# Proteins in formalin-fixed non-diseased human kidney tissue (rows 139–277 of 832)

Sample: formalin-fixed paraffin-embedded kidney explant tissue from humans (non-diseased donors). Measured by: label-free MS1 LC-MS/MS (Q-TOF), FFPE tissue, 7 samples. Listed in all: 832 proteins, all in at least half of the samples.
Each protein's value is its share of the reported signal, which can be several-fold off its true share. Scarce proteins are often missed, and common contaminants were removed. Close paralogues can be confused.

| Gene name | Protein name | Share (%) |
| --- | --- | --- |
| IGHA1 | Immunoglobulin heavy constant alpha 1 | 0.13 |
| VCL | Vinculin | 0.13 |
| HNRNPK | Heterogeneous nuclear ribonucleoprotein K | 0.12 |
| HSPA5 | Endoplasmic reticulum chaperone BiP | 0.12 |
| AHCYL1 | S-adenosylhomocysteine hydrolase-like protein 1 | 0.12 |
| ALDH7A1 | Alpha-aminoadipic semialdehyde dehydrogenase | 0.12 |
| ABAT | 4-aminobutyrate aminotransferase, mitochondrial | 0.12 |
| TUBB1 | Tubulin beta-1 chain | 0.12 |
| MME | Neprilysin | 0.12 |
| YWHAB | 14-3-3 protein beta/alpha | 0.12 |
| FBN1 | Fibrillin-1 | 0.12 |
| ETFA | Electron transfer flavoprotein subunit alpha, mitochondrial | 0.12 |
| ORM1 | Alpha-1-acid glycoprotein 1 | 0.12 |
| PC | Pyruvate carboxylase, mitochondrial | 0.11 |
| GPD1 | Glycerol-3-phosphate dehydrogenase [NAD(+)], cytoplasmic | 0.11 |
| MSN | Moesin | 0.11 |
| HP | Haptoglobin | 0.11 |
| ANXA6 | Annexin A6 | 0.11 |
| SPTAN1 | Spectrin alpha chain, non-erythrocytic 1 | 0.11 |
| A2M | Alpha-2-macroglobulin | 0.11 |
| GPX3 | Glutathione peroxidase 3 | 0.11 |
| DLD | Dihydrolipoyl dehydrogenase, mitochondrial | 0.11 |
| COX5A | Cytochrome c oxidase subunit 5A, mitochondrial | 0.11 |
| ATP12A | Potassium-transporting ATPase alpha chain 2 | 0.11 |
| PFN1 | Profilin-1 | 0.11 |
| CRYL1 | Lambda-crystallin homolog | 0.11 |
| TTR | Transthyretin | 0.11 |
| MYH11 | Myosin-11 | 0.11 |
| GSN | Gelsolin | 0.11 |
| HNRNPA2B1 | Heterogeneous nuclear ribonucleoproteins A2/B1 | 0.11 |
| GRHPR | Glyoxylate reductase/hydroxypyruvate reductase | 0.11 |
| LDHAL6B | L-lactate dehydrogenase A-like 6B | 0.1 |
| COL18A1 | Collagen alpha-1(XVIII) chain | 0.1 |
| HSPA8 | Heat shock cognate 71 kDa protein | 0.1 |
| SLC25A5 | ADP/ATP translocase 2 | 0.1 |
| IGHG2 | Immunoglobulin heavy constant gamma 2 | 0.1 |
| ACO1 | Cytoplasmic aconitate hydratase | 0.1 |
| NDUFS1 | NADH-ubiquinone oxidoreductase 75 kDa subunit, mitochondrial | 0.1 |
| HIBCH | 3-hydroxyisobutyryl-CoA hydrolase, mitochondrial | 0.1 |
| ACSM2B | Acyl-coenzyme A synthetase ACSM2B, mitochondrial | 0.1 |
| ATP6V1A | V-type proton ATPase catalytic subunit A | 0.1 |
| MDH1 | Malate dehydrogenase, cytoplasmic | 0.1 |
| CTSD | Cathepsin D | 0.1 |
| MAOB | Amine oxidase [flavin-containing] B | 0.1 |
| LAMA5 | Laminin subunit alpha-5 | 0.1 |
| BDH2 | Dehydrogenase/reductase SDR family member 6 | 0.1 |
| TKT | Transketolase | 0.098 |
| PGAM1 | Phosphoglycerate mutase 1 | 0.098 |
| DECR1 | 2,4-dienoyl-CoA reductase [(3E)-enoyl-CoA-producing], mitochondrial | 0.097 |
| SDHA | Succinate dehydrogenase [ubiquinone] flavoprotein subunit, mitochondrial | 0.096 |
| C4A | Complement C4-A | 0.092 |
| SERPINA3 | Alpha-1-antichymotrypsin | 0.092 |
| HSP90B1 | Endoplasmin | 0.092 |
| TKFC | Triokinase/FMN cyclase | 0.09 |
| COTL1 | Coactosin-like protein | 0.09 |
| OGDH | 2-oxoglutarate dehydrogenase complex component E1 | 0.089 |
| DDC | Aromatic-L-amino-acid decarboxylase | 0.089 |
| SOD2 | Superoxide dismutase [Mn], mitochondrial | 0.088 |
| SELENBP1 | Methanethiol oxidase | 0.088 |
| PCCA | Propionyl-CoA carboxylase alpha chain, mitochondrial | 0.086 |
| FGB | Fibrinogen beta chain | 0.086 |
| ADH1A | Alcohol dehydrogenase 1A | 0.085 |
| COL1A2 | Collagen alpha-2(I) chain | 0.083 |
| KRT19 | Keratin, type I cytoskeletal 19 | 0.083 |
| PDZK1 | Na(+)/H(+) exchange regulatory cofactor NHE-RF3 | 0.082 |
| HPX | Hemopexin | 0.082 |
| UQCRC1 | Cytochrome b-c1 complex subunit 1, mitochondrial | 0.082 |
| DPEP1 | Dipeptidase 1 | 0.082 |
| MAOA | Amine oxidase [flavin-containing] A | 0.081 |
| RIDA | 2-iminobutanoate/2-iminopropanoate deaminase | 0.081 |
| HSP90AA1 | Heat shock protein HSP 90-alpha | 0.08 |
| MYL6 | Myosin light polypeptide 6 | 0.079 |
| COX5B | Cytochrome c oxidase subunit 5B, mitochondrial | 0.079 |
| BGN | Biglycan | 0.079 |
| DES | Desmin | 0.079 |
| ATP5F1C | ATP synthase F(1) complex subunit gamma, mitochondrial | 0.078 |
| SORD | Sorbitol dehydrogenase | 0.078 |
| GATD3 | Glutamine amidotransferase-like class 1 domain-containing protein 3, mitochondrial | 0.078 |
| CC2D1B | Coiled-coil and C2 domain-containing protein 1B | 0.077 |
| P08107 | Heat shock 70 kDa protein 1A/1B | 0.076 |
| DLST | Dihydrolipoyllysine-residue succinyltransferase component of 2-oxoglutarate dehydrogenase complex, mitochondrial | 0.076 |
| RPN1 | Dolichyl-diphosphooligosaccharide--protein glycosyltransferase subunit 1 | 0.076 |
| PPIAL4A | Peptidyl-prolyl cis-trans isomerase A-like 4A | 0.076 |
| ANXA4 | Annexin A4 | 0.076 |
| ARF1 | ADP-ribosylation factor 1 | 0.075 |
| GANAB | Neutral alpha-glucosidase AB | 0.075 |
| CS | Citrate synthase, mitochondrial | 0.074 |
| DDAH1 | N(G),N(G)-dimethylarginine dimethylaminohydrolase 1 | 0.074 |
| TXN | Thioredoxin | 0.074 |
| FABP1 | Fatty acid-binding protein, liver | 0.072 |
| EEF2 | Elongation factor 2 | 0.071 |
| PRDX5 | Peroxiredoxin-5, mitochondrial | 0.07 |
| H1-1 | Histone H1.1 | 0.07 |
| AHCY | Adenosylhomocysteinase | 0.07 |
| AKR1C1 | Aldo-keto reductase family 1 member C1 | 0.069 |
| TINAGL1 | Tubulointerstitial nephritis antigen-like | 0.068 |
| COL1A1 | Collagen alpha-1(I) chain | 0.067 |
| YWHAE | 14-3-3 protein epsilon | 0.067 |
| KHK | Ketohexokinase | 0.066 |
| CDH16 | Cadherin-16 | 0.066 |
| FH | Fumarate hydratase, mitochondrial | 0.066 |
| UBA1 | Ubiquitin-like modifier-activating enzyme 1 | 0.066 |
| P0CG05 | Ig lambda-2 chain C regions | 0.065 |
| PHB1 | Prohibitin 1 | 0.065 |
| HNRNPA1L2 | Heterogeneous nuclear ribonucleoprotein A1-like 2 | 0.064 |
| ACADVL | Very long-chain specific acyl-CoA dehydrogenase, mitochondrial | 0.063 |
| PBLD | Phenazine biosynthesis-like domain-containing protein | 0.063 |
| ACSF2 | Medium-chain acyl-CoA ligase ACSF2, mitochondrial | 0.062 |
| VCP | Transitional endoplasmic reticulum ATPase | 0.062 |
| PIWIL4 | Piwi-like protein 4 | 0.062 |
| TUBB | Tubulin beta chain | 0.062 |
| GFAP | Glial fibrillary acidic protein | 0.062 |
| SLC25A3 | Solute carrier family 25 member 3 | 0.061 |
| QPRT | Nicotinate-nucleotide pyrophosphorylase [carboxylating] | 0.061 |
| HPR | Haptoglobin-related protein | 0.061 |
| HOGA1 | 4-hydroxy-2-oxoglutarate aldolase, mitochondrial | 0.061 |
| UGT2B7 | UDP-glucuronosyltransferase 2B7 | 0.06 |
| ECHDC3 | Enoyl-CoA hydratase domain-containing protein 3, mitochondrial | 0.06 |
| PHB2 | Prohibitin-2 | 0.06 |
| PNP | Purine nucleoside phosphorylase | 0.06 |
| CYCS | Cytochrome c | 0.06 |
| SUCLG1 | Succinate--CoA ligase [ADP/GDP-forming] subunit alpha, mitochondrial | 0.059 |
| HSD17B10 | 3-hydroxyacyl-CoA dehydrogenase type-2 | 0.058 |
| ABHD14B | Putative protein-lysine deacylase ABHD14B | 0.058 |
| CKB | Creatine kinase B-type | 0.058 |
| PCCB | Propionyl-CoA carboxylase beta chain, mitochondrial | 0.058 |
| PAFAH1B3 | Platelet-activating factor acetylhydrolase IB subunit alpha1 | 0.058 |
| ATP1B1 | Sodium/potassium-transporting ATPase subunit beta-1 | 0.057 |
| H1-0 | Histone H1.0 | 0.057 |
| MCM3AP | Germinal-center associated nuclear protein | 0.057 |
| VTN | Vitronectin | 0.057 |
| ACSL1 | Long-chain-fatty-acid--CoA ligase 1 | 0.057 |
| PRELP | Prolargin | 0.057 |
| TAGLN2 | Transgelin-2 | 0.056 |
| CYB5A | Cytochrome b5 | 0.056 |
| GLS | Glutaminase kidney isoform, mitochondrial | 0.055 |
| TST | Thiosulfate sulfurtransferase | 0.054 |
| HSP90AB1 | Heat shock protein HSP 90-beta | 0.054 |
| GGT1 | Glutathione hydrolase 1 proenzyme | 0.054 |